Title: Homo sapiens LOC402478 Similar to RP9 protein

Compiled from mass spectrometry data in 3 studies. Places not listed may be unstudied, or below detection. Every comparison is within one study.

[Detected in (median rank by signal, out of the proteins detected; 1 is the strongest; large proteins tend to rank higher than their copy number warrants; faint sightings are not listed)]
  KCNR cells	rank 4200 of 8700 (1 study)
  MAST109 cells	rank 4400 of 8700 (1 study)
  SH-SY5Y cells	rank 4700 of 8700 (1 study)
  LM2 cells	rank 4900 of 7100 (1 study)
  Mast97 cells	rank 5900 of 8700 (1 study)

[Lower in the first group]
  CTCF degradation by IAA (48 h) vs untreated [human SEM B-cell acute lymphoblastic leukemia cells carrying an auxin-inducible degron on CTCF]: 1.8× (n=3)